Title: Homo sapiens DCBLD2 (Discoidin, CUB and LCCL domain-containing protein 2) [Q96PD2] (entries 1 to 204 of 408)

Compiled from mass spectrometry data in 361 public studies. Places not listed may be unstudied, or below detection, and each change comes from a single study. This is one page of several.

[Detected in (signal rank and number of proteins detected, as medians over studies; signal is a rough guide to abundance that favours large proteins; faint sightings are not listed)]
- SU.86.86 cells | rank 640 of 7900 (1 study)
- pancreatic cancer cell lines | rank 650 of 3500 (1 study)
- ARPE-19 cells | rank 1300 of 8300 (1 study)
- renal proximal tubular epithelial cells (Homo sapiens with BK polyomavirus) | rank 1300 of 7500 (1 study)
- renal proximal tubular epithelial cells | rank 1300 of 7500 (1 study)
- JHOC-5 cells | rank 1300 of 6900 (2 studies, 1000 to 1600)
- astrocytes (Homo sapiens with Human immunodeficiency virus 1 with Severe acute respiratory syndrome coronavirus 2) | rank 1200 of 5600 (1 study)
- K029A cells | rank 1300 of 6300 (1 study)
- A549 cells (Homo sapiens with Simian adenovirus Y25 with Severe acute respiratory syndrome coronavirus 2) | rank 1400 of 6400 (1 study)
- astrocytes | rank 1200 of 4800 (2 studies, 1100 to 1300)
- proximal tubular epithelial cells | rank 1400 of 6400 (1 study)
- giant cell tumor of bone cells | rank 1500 of 7000 (1 study)
- astrocytes (Homo sapiens with Severe acute respiratory syndrome coronavirus 2) | rank 1400 of 5600 (1 study)
- RPE1 cells | rank 1300 of 4600 (3 studies, 810 to 3100)
- hTERT RPE-1 cells | rank 1700 of 7100 (3 studies, 1000 to 2100)
- osteoblasts | rank 1700 of 7100 (1 study)
- glioblastoma primary cells | rank 1200 of 3200 (1 study)
- HCCLM3 cells | rank 1600 of 5800 (1 study)
- HCT116 cells | rank 1600 of 5600 (28 studies, middle half 1300 to 2200)
- kidney tubular epithelial cells | rank 2000 of 9200 (1 study)
- soleus muscle | rank 1700 of 5800 (1 study)
- N/TERT-1 keratinocytes | rank 1800 of 6900 (1 study)
- HT-1080 cells | rank 1800 of 6600 (4 studies, 1300 to 2500)
- A549 cells (Homo sapiens with Influenza B virus) | rank 1700 of 5300 (1 study)
- U251 cells | rank 1600 of 4500 (2 studies, 1500 to 1600)
- U-87 MG cells | rank 2000 of 7400 (3 studies, 1500 to 2500)
- skin fibroblasts | rank 1900 of 6800 (2 studies, 1900 to 2000)
- RPTEC/TERT1 cells | rank 1300 of 3300 (2 studies, 1200 to 1500)
- glioblastoma cells | rank 1900 of 6700 (2 studies, 1800 to 2000)
- A549-hACE2 cells (Homo sapiens with Severe acute respiratory syndrome coronavirus 2) | rank 2000 of 6700 (1 study)
- A549-ACE2 cells | rank 1900 of 6000 (2 studies)
- A549-ACE2 cells (Homo sapiens with Severe acute respiratory syndrome-related coronavirus) | rank 1800 of 5700 (1 study)
- RCC4 cells | rank 1900 of 6300 (1 study)
- iPSC-derived astrocytes | rank 2000 of 6800 (4 studies, 1300 to 3200)
- COR-L24 cells | rank 2300 of 8500 (1 study)
- A549-ACE2 cells (Homo sapiens with Severe acute respiratory syndrome coronavirus 2) | rank 1900 of 6000 (2 studies, 1900 to 2000)
- LX-2 cells | rank 2100 of 7300 (2 studies, 1600 to 2600)
- A549 cells | rank 2000 of 6300 (27 studies, middle half 1600 to 3000)
- A549 cells (Homo sapiens with Severe acute respiratory syndrome coronavirus 2) | rank 1600 of 4100 (4 studies, 1400 to 1700)
- bone marrow mesenchymal stem cells | rank 1900 of 5500 (2 studies, 1300 to 2600)
- A549-hACE2 cells | rank 2100 of 6700 (1 study)
- HUVEC-CS cells | rank 2000 of 5900 (1 study)
- CHME3 cells | rank 1600 of 3800 (1 study)
- SNU-423 cells | rank 2100 of 6600 (1 study)
- SK-MEL-147 cells | rank 2400 of 8000 (1 study)
- D283 Med cells | rank 2700 of 9600 (1 study)
- low-grade serous ovarian carcinoma cell lines | rank 2000 of 5500 (1 study)
- HSMM-C3 cells | rank 1800 of 4100 (1 study)
- low-grade serous ovarian cancer cells | rank 1600 of 3400 (1 study)
- bronchial epithelial cells (Homo sapiens with Severe acute respiratory syndrome coronavirus 2) | rank 2000 of 5400 (1 study)
- SNU-C5 cells | rank 2400 of 8000 (1 study)
- glioblastoma stem cells | rank 1500 of 2900 (2 studies, 890 to 2100)
- SNU-C5 cells (Homo sapiens with Escherichia coli) | rank 2600 of 9100 (1 study)
- A-498 cells | rank 2000 of 5300 (2 studies, 1500 to 2500)
- SW1710 cells | rank 1400 of 2500 (1 study)
- colon cancer cells | rank 2200 of 6100 (1 study)
- iPSC-derived neurons | rank 2500 of 8100 (3 studies, 2200 to 5500)
- LM2 cells | rank 2400 of 7400 (1 study)
- HK-2 cells (Homo sapiens with Severe acute respiratory syndrome coronavirus 2) | rank 1900 of 4300 (1 study)
- cardiac organoids | rank 2300 of 6600 (1 study)
- glioma stem cells | rank 2400 of 7000 (3 studies, 910 to 3100)
- DU145 cells | rank 2300 of 6200 (2 studies, 2100 to 2500)
- cholangiocytes | rank 2600 of 7500 (1 study)
- trophectoderm stem cells | rank 1600 of 3000 (1 study)
- BT40 cells | rank 2000 of 4600 (1 study)
- amniotic fluid cells | rank 1600 of 2700 (1 study)
- H1299 cells | rank 2600 of 7500 (2 studies, 2300 to 3000)
- HMC3 cells | rank 2700 of 8100 (2 studies, 2600 to 2800)
- bronchial epithelial cells (Homo sapiens with Severe acute respiratory syndrome-related coronavirus) | rank 2200 of 5400 (1 study)
- bronchial epithelial cells | rank 2200 of 5500 (1 study)
- DKFZ-BT40 cells | rank 2300 of 5600 (1 study)
- coronary artery smooth muscle cells | rank 1900 of 3800 (1 study)
- MelJuSo cells | rank 2200 of 5000 (2 studies, 2000 to 2400)
- dermal fibroblasts | rank 2200 of 5000 (3 studies, 1900 to 3000)
- urothelial tumor cells | rank 1900 of 3700 (1 study)
- SW480 cells | rank 2800 of 7400 (6 studies, 1500 to 4200)
- CuFi-5 cells | rank 2000 of 3700 (1 study)
- IMR-90 cells | rank 2800 of 7500 (1 study)
- coronary artery endothelial cells | rank 2000 of 3900 (2 studies, 1300 to 2800)
- ACHN cells | rank 2000 of 3400 (1 study)
- cultured breast cell line | rank 2800 of 6900 (1 study)
- HT-29 cells | rank 3200 of 9100 (3 studies, 1800 to 5100)
- ES-2 cells | rank 2400 of 4800 (1 study)
- cardiac fibroblasts | rank 2100 of 3900 (1 study)
- KYSE-270 cells | rank 3100 of 8300 (1 study)
- PEO1 cells | rank 2700 of 6300 (1 study)
- blood outgrowth endothelial cells | rank 3200 of 8300 (1 study)
- LS1034 cells | rank 3100 of 7900 (1 study)
- Caki-1 cells | rank 2100 of 3400 (1 study)
- epithelial cells | rank 1900 of 2900 (1 study)
- MRC-5 cells (Homo sapiens with Simian adenovirus Y25 with Severe acute respiratory syndrome coronavirus 2) | rank 2700 of 5900 (1 study)
- Panc 10.05 cells | rank 2600 of 5500 (1 study)
- U2OS cells | rank 3100 of 7600 (7 studies, 1500 to 4600)
- A549 cells (Homo sapiens with Influenza A virus) | rank 3100 of 7100 (4 studies, 2500 to 6100)
- NCI-H1975 cells | rank 2700 of 5500 (2 studies, 1900 to 3500)
- aortic smooth muscle cells | rank 2600 of 5300 (1 study)
- 1321N1 cells | rank 3800 of 11000 (1 study)
- 3D bone model | rank 2100 of 3300 (1 study)
- Tig120 fibroblasts | rank 2200 of 3500 (1 study)
- iPSC-derived dopaminergic neurons | rank 3500 of 8800 (1 study)
- OVCAR-3 cells | rank 3200 of 7300 (3 studies, 1200 to 4600)
- KURAMOCHI cells | rank 2700 of 5100 (1 study)
- H441 cells | rank 3400 of 7700 (2 studies, 2300 to 4500)
- MRC-5 cells | rank 2700 of 4700 (2 studies, 2400 to 3000)
- T24 cells | rank 3100 of 6400 (2 studies, 1900 to 4300)
- cardiac endothelial cells | rank 3600 of 8400 (1 study)
- fibroblasts | rank 3000 of 5700 (4 studies, 2400 to 3400)
- liver endothelial cells | rank 3600 of 8400 (1 study)
- melanoma cells | rank 3400 of 7400 (1 study)
- Hs 578T cells | rank 3100 of 5800 (1 study)
- DKFZ-BT66 cells | rank 3100 of 5700 (1 study)
- kidney endothelial cells | rank 3800 of 8500 (1 study)
- keratinocytes | rank 2700 of 4500 (2 studies, 2400 to 3000)
- SW620 cells | rank 3400 of 6800 (3 studies, 3000 to 4000)
- Hep3B2.1-7 cells | rank 3300 of 6600 (1 study)
- A375 cells | rank 3200 of 6100 (9 studies, middle half 2400 to 3600)
- MDA-MB-231 cells | rank 3300 of 6400 (12 studies, middle half 2800 to 3700)
- SCaBER cells | rank 3100 of 5400 (1 study)
- osteosarcoma cells | rank 3500 of 7100 (1 study)
- CaOV3 cells | rank 3000 of 5000 (1 study)
- A549 cells (Homo sapiens with Human adenovirus C serotype 5) | rank 3100 of 5600 (1 study)
- induced neurons | rank 3600 of 7600 (3 studies, 1900 to 5100)
- GAMG cells | rank 3500 of 7000 (2 studies, 3200 to 3800)
- EBC-1 cells | rank 3500 of 7100 (1 study)
- SK-OV-3 cells | rank 2900 of 4900 (1 study)
- urothelial cells | rank 3700 of 7500 (1 study)
- urothelial cells (Homo sapiens with BK polyomavirus) | rank 3700 of 7500 (1 study)
- HPAF-II cells | rank 3000 of 4900 (1 study)
- fibroblasts (Homo sapiens with Human betaherpesvirus 5) | rank 3500 of 6900 (1 study)
- SK-N-SH cells (Homo sapiens with Severe acute respiratory syndrome coronavirus 2) | rank 2900 of 4600 (1 study)
- brain endothelial cells | rank 4000 of 8500 (1 study)
- tumor pericytes | rank 3200 of 5600 (1 study)
- Huh7 cells | rank 4200 of 9000 (2 studies, 1400 to 7000)
- A375R cells | rank 3300 of 5600 (1 study)
- Calu-3 cells (Homo sapiens with Severe acute respiratory syndrome coronavirus 2) | rank 3800 of 7400 (3 studies, 2800 to 4900)
- A431 cells | rank 4000 of 8000 (2 studies, 2500 to 5500)
- foreskin fibroblasts | rank 3800 of 7200 (1 study)
- MCF10A cells | rank 3900 of 7400 (3 studies, 3200 to 6200)
- PSN1 cells | rank 4300 of 8900 (1 study)
- 1BR3-hTERT cells | rank 3900 of 7400 (1 study)
- induced pluripotent stem cells | rank 4100 of 8000 (7 studies, 3200 to 5500)
- HaCaT cells (Homo sapiens with Human alphaherpesvirus 1) | rank 3800 of 6600 (1 study)
- PC-3 cells | rank 3900 of 7200 (6 studies, 2100 to 4500)
- iPSC-derived astrocytes (Homo sapiens with JC polyomavirus) | rank 4000 of 7600 (1 study)
- lung endothelial cells | rank 4300 of 8500 (1 study)
- HUVEC | rank 4200 of 7900 (2 studies, 3200 to 5200)
- NIH:OVCAR-3 cells | rank 3300 of 4900 (1 study)
- mesangial cells | rank 3900 of 6800 (1 study)
- BT-20 cells | rank 4300 of 8100 (1 study)
- ERα-CALUX cells | rank 3300 of 4700 (1 study)
- SW1990 cells | rank 4000 of 7000 (1 study)
- retinal pigment epithelium | rank 4000 of 7100 (1 study)
- HPAC cells | rank 3700 of 6100 (1 study)
- HEK293 cells | rank 4300 of 7800 (4 studies, 2000 to 5900)
- HaCaT cells | rank 4600 of 8400 (3 studies, 3600 to 6600)
- cerebral organoids | rank 3900 of 6100 (1 study)
- BLM cells | rank 4400 of 7700 (1 study)
- aortic endothelial cells | rank 4700 of 8600 (1 study)
- BT-549 cells | rank 4300 of 7200 (2 studies, 3900 to 4800)
- EGI-1 cells | rank 3900 of 5800 (1 study)
- iPSC-derived cardiomyocytes | rank 4100 of 6500 (3 studies, 2200 to 4200)
- AsPC-1 cells | rank 4200 of 6700 (1 study)
- hepatic stellate cells | rank 4100 of 6400 (1 study)
- BJ-5ta cells | rank 4200 of 6400 (1 study)
- MFM223 and MDA-MB-231 cells | rank 4300 of 6900 (1 study)
- placenta barrier model | rank 4400 of 7000 (1 study)
- mesenchymal stem cells | rank 4300 of 6900 (2 studies, 3500 to 5100)
- embryoid bodies | rank 5100 of 9500 (1 study)
- iPSC-derived neural cells | rank 4800 of 8300 (1 study)
- HepG2 cells | rank 4800 of 8200 (3 studies, 1500 to 6500)
- pericytes (Homo sapiens with Severe acute respiratory syndrome coronavirus 2) | rank 4300 of 6500 (1 study)
- valve interstitial cells | rank 4700 of 7600 (1 study)
- SK-MEL-2 cells | rank 4800 of 8000 (1 study)
- pericytes (Homo sapiens with Human immunodeficiency virus 1 with Severe acute respiratory syndrome coronavirus 2) | rank 4400 of 6500 (1 study)
- medulloblastoma | rank 5000 of 8200 (1 study)
- endothelial colony forming cells | rank 5000 of 8300 (1 study)
- medulloblastoma tumor | rank 5000 of 8300 (1 study)
- pericytes | rank 4500 of 6500 (1 study)
- iPSC-derived retinal pigment epithelium | rank 4800 of 7600 (1 study)
- LPS141 cells | rank 5100 of 8200 (1 study)
- embryonic stem cells | rank 5300 of 9000 (3 studies, 4500 to 5700)
- TIG-3 cells | rank 4600 of 6700 (1 study)
- SK-MEL-28 cells | rank 6000 of 11000 (1 study)
- hESC-derived organoids | rank 4900 of 7200 (1 study)
- gastric cancer cell lines | rank 5100 of 7500 (1 study)
- lentoid bodies | rank 5800 of 8700 (1 study)
- MDA-MB-468 cells | rank 6700 of 11000 (1 study)

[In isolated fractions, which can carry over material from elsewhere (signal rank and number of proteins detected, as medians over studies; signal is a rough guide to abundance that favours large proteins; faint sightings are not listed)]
- pancreatic stellate cells, cell surface | rank 27 of 1800 (1 study)
- HaCaT cells, cell surface | rank 36 of 1100 (1 study)
- N/TERT keratinocytes, cell surface | rank 66 of 2800 (1 study)
- pancreatic cancer cell lines, cell surface | rank 100 of 3600 (1 study)
- PANC-1 cells, cell surface | rank 72 of 1400 (1 study)
- HFFF-TERT fibroblasts, cell surface | rank 120 of 1900 (2 studies, 100 to 130)
- myoblasts, membranes | rank 150 of 3000 (1 study)
- pancreatic cancer cell lines, culture medium | rank 130 of 1800 (1 study)
- A549 cells, early endosomes (Homo sapiens with Influenza A virus) | rank 310 of 7400 (1 study)
- T128 cells, cell surface | rank 190 of 2800 (1 study)
- LS1034 cells, culture medium | rank 290 of 5700 (1 study)
- MDA-MB-231 cells, cell surface | rank 86 of 450 (1 study)
- fibroblasts, culture medium | rank 160 of 1300 (1 study)
- MRC-5 cells, membranes | rank 240 of 2800 (1 study)
- A549 cells, late endosomes (Homo sapiens with Influenza A virus) | rank 410 of 7200 (1 study)
- HCC4011 cells, culture medium | rank 170 of 850 (1 study)
- ARPE-19 cells, early endosomes | rank 320 of 2600 (1 study)